Title: Protein abundance in axenic Emiliania huxleyi CCMP2090 cultures (DMSO vehicle control) (1 to 217 of 4344)

Emiliania huxleyi is a globally abundant coccolithophore, a single-celled marine alga important in ocean carbon and sulfur cycling. This strain, CCMP2090, does not form calcite scales. Axenic cultures were grown in seawater-based f/2 medium on a light–dark cycle with 0.002% DMSO, the vehicle used for a bacterial signalling compound in this study, and whole cells were harvested after 72 h for proteomics.

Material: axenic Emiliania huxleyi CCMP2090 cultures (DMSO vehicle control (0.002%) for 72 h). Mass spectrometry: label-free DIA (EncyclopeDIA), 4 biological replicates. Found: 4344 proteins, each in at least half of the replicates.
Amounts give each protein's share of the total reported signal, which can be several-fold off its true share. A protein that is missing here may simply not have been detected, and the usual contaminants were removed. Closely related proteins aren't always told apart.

Ribulose bisphosphate carboxylase large chain (rbcL) [Q4G3F4]: 31000 ppm; Glyceraldehyde 3-phosphate dehydrogenase NAD(P) binding domain-containing protein (EMIHUDRAFT_421124) [R1F431]: 16000 ppm; Putative EF-1 alpha/Tu like protein (EFG1) [R1FPY6]: 14000 ppm; ATP synthase subunit beta, chloroplastic (atpB) [Q4G3C8]: 14000 ppm; Transketolase (EMIHUDRAFT_437959) [R1DMT8]: 13000 ppm; Histone H2B (EMIHUDRAFT_362583) [R1DMV2]: 12000 ppm; Uncharacterized protein (EMIHUDRAFT_470138) [R1CA24]: 12000 ppm; fructose-bisphosphate aldolase (EMIHUDRAFT_436550) [R1E5X1]: 9900 ppm; Acetyl-CoA carboxylase (ACC-2) [R1DJU8]: 9900 ppm; Acetyl-CoA carboxylase (ACC-1) [R1FFT9]: 9400 ppm; Phosphoglycerate kinase (PGK_1) [R1FZ52]: 8900 ppm; Phosphoribulokinase, chloroplastic (EMIHUDRAFT_432636) [R1E1E6]: 7200 ppm; Histone H4 (EMIHUDRAFT_108043) [R1BB62]: 7100 ppm; Light harvesting protein (Lhcf75) [R1EFU9]: 7000 ppm; Oxygen-evolving enhancer protein 1 of photosystem II (PSBO_2) [R1D369]: 6600 ppm; ATP synthase subunit alpha, chloroplastic (atpA) [Q4G397]: 6400 ppm; Geranylgeranyl diphosphate reductase, chloroplastic (EMIHUDRAFT_432259) [R1C779]: 6400 ppm; ATP synthase subunit alpha (EMIHUDRAFT_433142) [R1D3D2]: 6300 ppm; Clathrin heavy chain (CHC1) [R1G4I0]: 5800 ppm; Serine hydroxymethyltransferase (EMIHUDRAFT_433725) [R1DPF5]: 5800 ppm; Chaperone protein dnaK (dnaK) [Q4G366]: 5600 ppm; Light harvesting protein (Lhcf21_1) [R1CGG7]: 5400 ppm; methionine synthase (EMIHUDRAFT_423073) [R1FZW9]: 5300 ppm; phosphopyruvate hydratase (ENO1) [R1ELY8]: 5100 ppm.
F-ATPase gamma subunit (ATPase) [R1DKU4]: 5000 ppm; Light harvesting protein (Lhcf24) [R1DAV6]: 4900 ppm; Uncharacterized protein (EMIHUDRAFT_436903) [R1BX69]: 4800 ppm; Histidine kinase/HSP90-like ATPase domain-containing protein (EMIHUDRAFT_437342) [R1BRM2]: 4400 ppm; Vacuolar proton pump subunit B (ATPVB) [R1ESF0]: 4400 ppm; 3'-phosphoadenosine 5'-phosphosulfate reductase (PAPR) [R1F9I6]: 4400 ppm; Photosystem II 12 kDa extrinsic protein (EMIHUDRAFT_419966) [R1BY69]: 4400 ppm; sulfate adenylyltransferase (EMIHUDRAFT_415495) [R1DAZ7]: 4400 ppm; Carbamoyl-phosphate synthase (EMIHUDRAFT_422007) [R1DYI5]: 4000 ppm; Elongation factor Tu, chloroplastic (tufA) [Q4G342]: 4000 ppm; Light harvesting protein (Lhcf10_2) [R1DCN2]: 4000 ppm; Photosystem II protein D1 (psbA) [Q4G3F2]: 4000 ppm; Phosphoglycerate kinase (EMIHUDRAFT_365175) [R1F6H5]: 3900 ppm; Histone H2A (EMIHUDRAFT_349606) [R1EJ25]: 3900 ppm; Light harvesting protein (Lhcf6_1) [R1BYL8]: 3800 ppm; H(+)-transporting two-sector ATPase (ATPVA) [R1FNW2]: 3800 ppm; Pyruvate kinase (EMIHUDRAFT_433474) [R1G1H4]: 3600 ppm; Ribulose-phosphate 3-epimerase (RPE2) [R1CZ77]: 3600 ppm; Light harvesting protein (Lhcf19_1) [R1DNR0]: 3600 ppm; ferredoxin--NADP(+) reductase (EMIHUDRAFT_432385) [R1DUZ9]: 3600 ppm; glutamate-1-semialdehyde 2,1-aminomutase (GSA1) [R1DH70]: 3600 ppm; Polyketide synthase (PKS3) [R1EQS3]: 3600 ppm; Light harvesting protein (Lhcf59) [R1BTM8]: 3300 ppm; D-3-phosphoglycerate dehydrogenase (EMIHUDRAFT_465676) [R1D022]: 3300 ppm.
Enoyl-ACP reductase (EMIHUDRAFT_462385) [R1DPI9]: 3300 ppm; Photosystem II D2 protein (psbD) [Q4G395]: 3200 ppm; Pyruvate dehydrogenase E1, alpha subunit (EHUX00137_LOCUS46395) [R1B9S2]: 3200 ppm; Adenosylhomocysteinase (EMIHUDRAFT_440113) [R1DSU3]: 3200 ppm; Mitochondrial carrier protein (EMIHUDRAFT_437063) [R1BUP9]: 3200 ppm; Cell division cycle protein 48 (EMIHUDRAFT_439359) [R1B302]: 3100 ppm; Tic110 (Tic110) [R1ELU4]: 3000 ppm; Uncharacterized protein (EMIHUDRAFT_437557) [R1DS80]: 3000 ppm; Cytochrome b559 subunit alpha (psbE) [Q4G380]: 2900 ppm; Light harvesting protein (Lhcf14) [R1EIA6]: 2800 ppm; Light harvesting protein (Lhcf4_2) [R1DWS2]: 2800 ppm; Blue (type 1) copper domain-containing protein (EMIHUDRAFT_417113) [R1B8S7]: 2800 ppm; AMP-dependent synthetase/ligase domain-containing protein (EMIHUDRAFT_459357) [R1BZG5]: 2700 ppm; SnoaL-like domain-containing protein (EMIHUDRAFT_443720) [R1CQ20]: 2700 ppm; Heat shock protein 70 (EMIHUDRAFT_442092) [R1F8P6]: 2700 ppm; Mitochondrial carrier protein (EMIHUDRAFT_360139) [R1D7S0]: 2600 ppm; ATP synthase subunit delta, chloroplastic (atpD) [Q4G398]: 2500 ppm; phosphopyruvate hydratase (EMIHUDRAFT_465926) [R1D5G4]: 2500 ppm; Tr-type G domain-containing protein (EMIHUDRAFT_420527) [R1DK71]: 2500 ppm; Cytochrome f (petA) [Q4G3D7]: 2500 ppm; magnesium chelatase (EMIHUDRAFT_309350) [R1F8J6]: 2400 ppm; plastoquinol--plastocyanin reductase (EMIHUDRAFT_45249) [R1ENL0]: 2400 ppm; ferredoxin--NADP(+) reductase (EMIHUDRAFT_361737) [R1FYC1]: 2400 ppm; Glyceraldehyde 3-phosphate dehydrogenase (EMIHUDRAFT_437834) [R1DPS6]: 2400 ppm.
Uncharacterized protein (EMIHUDRAFT_415031) [R1DMT6]: 2300 ppm; Photosystem I P700 chlorophyll a apoprotein A1 (psaA) [Q4G3F6]: 2300 ppm; Glycerol-3-phosphate dehydrogenase [NAD(+)] (EMIHUDRAFT_432864) [R1BJ45]: 2300 ppm; Photosynthesis system II assembly factor Ycf48/Hcf136-like domain-containing protein (EMIHUDRAFT_461307) [R1EAZ1]: 2300 ppm; Heat shock protein 60 (EMIHUDRAFT_459873) [R1D6F2]: 2300 ppm; Malonyl-CoA:ACP transacylase [] (EMIHUDRAFT_62772) [R1FGL6]: 2300 ppm; argininosuccinate synthase (ASS1) [R1F6E1]: 2300 ppm; Light harvesting protein (Lhcf62) [R1F987]: 2300 ppm; Mitochondrial carrier protein (EMIHUDRAFT_434249) [R1FFV2]: 2200 ppm; H(+)-exporting diphosphatase (EMIHUDRAFT_439740) [R1DXH8]: 2200 ppm; Receptor of activated protein kinase C (EHUX00137_LOCUS44267) [R1BX73]: 2200 ppm; Cysteine synthase (EMIHUDRAFT_452198) [R1DNF0]: 2200 ppm; Uncharacterized protein (EMIHUDRAFT_444491) [R1CF35]: 2100 ppm; ATP synthase subunit b, chloroplastic (atpF) [Q4G399]: 2100 ppm; ATP-dependent metalloprotease FtsH (EMIHUDRAFT_427625) [R1BZN1]: 2100 ppm; Core Histone H2A/H2B/H3 domain-containing protein (EMIHUDRAFT_78418) [R1CD70]: 2100 ppm; ABC transporter domain-containing protein (EMIHUDRAFT_437166) [R1DEZ0]: 2000 ppm; Uncharacterized protein (EMIHUDRAFT_441601) [R1DD60]: 1900 ppm; Elongation factor Ts, mitochondrial (EMIHUDRAFT_439791) [R1FWF4]: 1900 ppm; Elongation factor G (EMIHUDRAFT_78875) [R1DY82]: 1900 ppm; Uncharacterized protein (EMIHUDRAFT_444671) [R1CD24]: 1900 ppm; Proliferation-associated protein 2G4 (EMIHUDRAFT_433309) [R1E112]: 1900 ppm; Histone H2A (EHUX00137_LOCUS16583) [R1F8A1]: 1800 ppm; Nucleoside-diphosphate kinase (EMIHUDRAFT_239514) [R1CLU3]: 1800 ppm.
ATP synthase subunit b', chloroplastic (atpF2) [Q4G3A0]: 1800 ppm; Glycerol-3-phosphate dehydrogenase [NAD(+)] (EMIHUDRAFT_427769) [R1DG23]: 1800 ppm; hydroxymethylbilane synthase (EMIHUDRAFT_423968) [R1D641]: 1800 ppm; Ribosomal protein L3 (EMIHUDRAFT_351077) [R1CSW1]: 1700 ppm; 60S ribosomal protein L7 (EMIHUDRAFT_433254) [R1BP93]: 1700 ppm; Flavin-containing monooxygenase (EMIHUDRAFT_413815) [R1CZQ0]: 1700 ppm; Photosystem I P700 chlorophyll a apoprotein A2 (psaB) [Q4G3F5]: 1700 ppm; inorganic diphosphatase (EMIHUDRAFT_437335) [R1FU37]: 1700 ppm; Uncharacterized protein (EMIHUDRAFT_458081) [R1CKY8]: 1700 ppm; phosphopyruvate hydratase (EMIHUDRAFT_420746) [R1DW82]: 1700 ppm; dTDP-glucose 4,6-dehydratase (TGD) [R1ESH1]: 1700 ppm; Light harvesting protein (Lhcf27) [R1EGM0]: 1700 ppm; Dihydrolipoyl dehydrogenase (DLD1) [R1FEK3]: 1700 ppm; Quinone oxidoreductase (EMIHUDRAFT_465364) [R1BJY8]: 1700 ppm; ATP-dependent metalloprotease FtsH (EMIHUDRAFT_416950) [R1BCR3]: 1600 ppm; Photosystem I reaction center subunit XI (psaL) [Q4G3B5]: 1600 ppm; Heat shock protein 70 (EMIHUDRAFT_441734) [R1DD63]: 1600 ppm; Light harvesting protein (Lhcf18) [R1CV07]: 1600 ppm; 40S ribosomal protein S18 (EMIHUDRAFT_438587) [R1CYX9]: 1600 ppm; dTDP-glucose 4,6-dehydratase (EHUX00137_LOCUS19325) [R1FQ76]: 1600 ppm; RNA helicase (EMIHUDRAFT_433653) [R1FXH6]: 1600 ppm; Adenosine kinase (EMIHUDRAFT_434127) [R1F2Z0]: 1600 ppm; Putative methylenetetrahydrofolate reductase (EMIHUDRAFT_437840) [R1BLH4]: 1600 ppm; Chaperonin GroEL, chloroplastic (groEL) [Q4G3D5]: 1600 ppm.
Photosystem II extrinsic protein V (psbV) [Q4G368]: 1600 ppm; Light harvesting protein (Lhcf40) [R1EIV2]: 1600 ppm; Light harvesting protein (Lhcf26_1) [R1B3D6]: 1600 ppm; Pyruvate kinase (EMIHUDRAFT_439215) [R1EEU6]: 1600 ppm; Ferredoxin-sulfite reductase (SIR2) [R1DP77]: 1600 ppm; Polyketide synthase (PKS7) [R1D509]: 1600 ppm; magnesium chelatase (EMIHUDRAFT_420555) [R1BIU3]: 1500 ppm; nucleoside-diphosphate kinase (EMIHUDRAFT_60978) [R1G1W3]: 1500 ppm; methionine adenosyltransferase (EMIHUDRAFT_462645) [R1DE40]: 1500 ppm; Heat shock protein 60 (EMIHUDRAFT_314748) [R1F1S8]: 1500 ppm; Polyadenylate-binding protein (PABP1) [R1DHZ4]: 1500 ppm; Putative Lipoamide dehydrogenase 1 (DLD2) [R1E5W6]: 1500 ppm; Pseudouridine synthase RsuA/RluA-like domain-containing protein (EMIHUDRAFT_454260) [R1DY36]: 1500 ppm; Uncharacterized protein (EHUX00137_LOCUS42486) [R1C5H6]: 1500 ppm; Gfo/Idh/MocA-like oxidoreductase N-terminal domain-containing protein (EMIHUDRAFT_436495) [R1C3X9]: 1500 ppm; Large ribosomal subunit protein uL15/eL18 domain-containing protein (EMIHUDRAFT_433854) [R1FIZ5]: 1500 ppm; ribose-5-phosphate isomerase (EMIHUDRAFT_351398) [R1FK83]: 1500 ppm; 3-oxoacyl-[acyl-carrier-protein] reductase (EMIHUDRAFT_438770) [R1CUW5]: 1500 ppm; Adenylate kinase (EMIHUDRAFT_444171) [R1CAB2]: 1400 ppm; Cysteine synthase (EMIHUDRAFT_460677) [R1D8F4]: 1400 ppm; 60S ribosomal protein L13a (EMIHUDRAFT_414178) [R1EEX3]: 1400 ppm; V-type proton ATPase subunit (ATPVd) [R1BFZ2]: 1400 ppm; ADP-ribosylation factor (Arf1) [R1DH33]: 1400 ppm; Pyruvate dehydrogenase E1 component subunit beta (EMIHUDRAFT_444048) [R1ERU6]: 1400 ppm.
Large ribosomal subunit protein uL4 C-terminal domain-containing protein (EMIHUDRAFT_453373) [R1BCG6]: 1400 ppm; Uncharacterized protein (EMIHUDRAFT_460492) [R1FF97]: 1400 ppm; Isocitrate dehydrogenase, NADP-dependent (IDH1) [R1CPY1]: 1400 ppm; superoxide dismutase (SOD2A) [R1F8C0]: 1400 ppm; 60S ribosomal protein L21 (EMIHUDRAFT_436239) [R1DTA2]: 1400 ppm; 60S acidic ribosomal protein P0 (EMIHUDRAFT_456254) [R1D864]: 1400 ppm; Triosephosphate isomerase (TIM) [R1CNI7]: 1400 ppm; Dihydrolipoamide acetyltransferase component of pyruvate dehydrogenase complex (EMIHUDRAFT_448908) [R1DWX5]: 1400 ppm; Delta CA (EMIHUDRAFT_436031) [R1EGY0]: 1300 ppm; Uncharacterized protein (EMIHUDRAFT_447695) [R1EIN3]: 1300 ppm; 40S ribosomal protein S6 (EMIHUDRAFT_354741) [R1CHH6]: 1300 ppm; Aminotransferase class I/classII large domain-containing protein (EMIHUDRAFT_456646) [R1EUC3]: 1300 ppm; 60S ribosomal protein L13 (RPL13) [R1F7W5]: 1300 ppm; NAD(P)-binding domain-containing protein (EMIHUDRAFT_115392) [R1BHD2]: 1300 ppm; EF-hand domain-containing protein (EMIHUDRAFT_463727) [R1E489]: 1300 ppm; Adaptor protein 2 beta subunit 1 (AP2B1) [R1DKK4]: 1300 ppm; Bifunctional phosphoribosylaminoimidazolecarboxamide formyltransferase (EMIHUDRAFT_424199) [R1ELN4]: 1300 ppm; Mitochondrial processing peptidase (EMIHUDRAFT_438040) [R1D5F0]: 1300 ppm; Uncharacterized protein (EMIHUDRAFT_433874) [R1DKL0]: 1300 ppm; Gfo/Idh/MocA-like oxidoreductase C-terminal domain-containing protein (EMIHUDRAFT_438414) [R1BEN6]: 1300 ppm; Light harvesting protein (Lhcf25_1) [R1DCB2]: 1200 ppm; FAS1 domain-containing protein (EMIHUDRAFT_361018) [R1G398]: 1200 ppm; Small ribosomal subunit protein uS2 (EHUX00137_LOCUS29396) [R1E369]: 1200 ppm; C2 domain-containing protein (EMIHUDRAFT_438676) [R1DCM0]: 1200 ppm.
Light harvesting protein (Lhcf20_2) [R1DKB4]: 1200 ppm; Uncharacterized protein (EMIHUDRAFT_61745) [R1E1H2]: 1200 ppm; Amine oxidase domain-containing protein (EHUX00137_LOCUS8375) [R1E097]: 1200 ppm; ADP/ATP translocase (EMIHUDRAFT_433495) [R1D5S6]: 1200 ppm; Tubulin beta chain (TUBB1) [R1BPR0]: 1200 ppm; 40S ribosomal protein S14 (EMIHUDRAFT_69773) [R1FWR7]: 1200 ppm; Putative mitochondrial aldehyde dehydrogenase (ALDH10) [R1EIW7]: 1200 ppm; Uncharacterized protein (EMIHUDRAFT_439938) [R1FTP0]: 1200 ppm; Calreticulin (CRT-1) [R1D6Y1]: 1200 ppm; Succinate--CoA ligase [ADP-forming] subunit beta, mitochondrial (EMIHUDRAFT_436533) [R1C2C0]: 1100 ppm; pyridoxal 5'-phosphate synthase (glutamine hydrolyzing) (EMIHUDRAFT_427499) [R1E1E0]: 1100 ppm; Photosystem I iron-sulfur center (psaC) [Q4G3C1]: 1100 ppm; Glutamine synthetase (GLN4) [R1DWQ0]: 1100 ppm; Ras-related protein (Rab11-1) [R1FIJ3]: 1100 ppm; Small ribosomal subunit protein uS4c (rps4) [Q4G3A4]: 1100 ppm; Uncharacterized protein (EMIHUDRAFT_436386) [R1E2Y2]: 1100 ppm; methionine adenosyltransferase (EMIHUDRAFT_198673) [R1BD80]: 1100 ppm; Phosphoribosylformylglycinamidine cyclo-ligase (EMIHUDRAFT_450639) [R1ET25]: 1100 ppm; C2 domain-containing protein (EMIHUDRAFT_111026) [R1FHL7]: 1100 ppm; 2-dehydro-3-deoxyphosphogluconate aldolase (EMIHUDRAFT_435466) [R1ELP3]: 1100 ppm; Phospho-2-dehydro-3-deoxyheptonate aldolase (DAHPS) [R1FF78]: 1100 ppm; RmlD-like substrate binding domain-containing protein (EMIHUDRAFT_449441) [R1FCK1]: 1100 ppm; 4-hydroxy-3-methylbut-2-en-1-yl diphosphate synthase (ferredoxin), chloroplastic (EMIHUDRAFT_442353) [R1EVZ7]: 1100 ppm; Sulfolipid biosynthesis protein (SQD1) [R1D6P9]: 1100 ppm.
Histidine kinase/HSP90-like ATPase domain-containing protein (EMIHUDRAFT_449776) [R1D521]: 1100 ppm; Mitochondrial processing peptidase (EMIHUDRAFT_443369) [R1F0W9]: 1100 ppm; Pyruvate carboxylase (PYC) [R1D0C2]: 1100 ppm; Uncharacterized protein (EMIHUDRAFT_444335) [R1E5F0]: 1100 ppm; Citrate synthase (EMIHUDRAFT_467883) [R1FBN4]: 1100 ppm; 14-3-3 protein (EMIHUDRAFT_436052) [R1EB10]: 1100 ppm; Uncharacterized protein (EMIHUDRAFT_102665) [R1DSI4]: 1000 ppm; GH16 domain-containing protein (EMIHUDRAFT_239930) [R1CK00]: 1000 ppm; Uroporphyrinogen decarboxylase (UROD1) [R1G0H9]: 1000 ppm; DNA damage-binding protein 1 (EMIHUDRAFT_421023) [R1EZP8]: 1000 ppm; NAD(P) transhydrogenase, mitochondrial (EMIHUDRAFT_464280) [R1C2S3]: 1000 ppm; V-type proton ATPase subunit C (ATPVC) [R1BJJ5]: 1000 ppm; Putative 3-hydroxyacyl-CoA dehydrogenase (EMIHUDRAFT_440242) [R1FG06]: 1000 ppm; Tryptophan synthase (EMIHUDRAFT_427526) [R1C2B5]: 1000 ppm; Uncharacterized protein (EMIHUDRAFT_200099) [R1FKM7]: 1000 ppm; Small ribosomal subunit protein uS5c (rps5) [Q4G352]: 1000 ppm; Photosystem II Psb27 protein (EMIHUDRAFT_451669) [R1BZI2]: 1000 ppm; Cytochrome c-553 (EMIHUDRAFT_417816) [R1FQX8]: 1000 ppm; Cystathionine gamma-synthase (EMIHUDRAFT_448960) [R1DRA9]: 1000 ppm; Major facilitator superfamily (MFS) profile domain-containing protein (EMIHUDRAFT_440685) [R1FAZ1]: 1000 ppm; Protoporphyrin IX methyltransferase (MPMT1) [R1BRI2]: 1000 ppm; Na+/Ca2+-K+ exchanger (NCKX2) [R1DUD8]: 1000 ppm; Uncharacterized protein (EMIHUDRAFT_200700) [R1DSS3]: 980 ppm; coproporphyrinogen oxidase (CPO) [R1BIJ4]: 980 ppm.
40S ribosomal protein S12 (EHUX00137_LOCUS3954) [R1CH68]: 970 ppm.

Proteins of carbon fixation and photosynthesis lead the list, with the RuBisCO large subunit on top, alongside phosphoribulokinase, chloroplast ATP synthase subunits, several light-harvesting proteins and photosystem II proteins. Glycolytic enzymes, core histones and two acetyl-CoA carboxylases are also among the most abundant. Many E. huxleyi proteins carry only domain-based or uncharacterized annotations from genome prediction.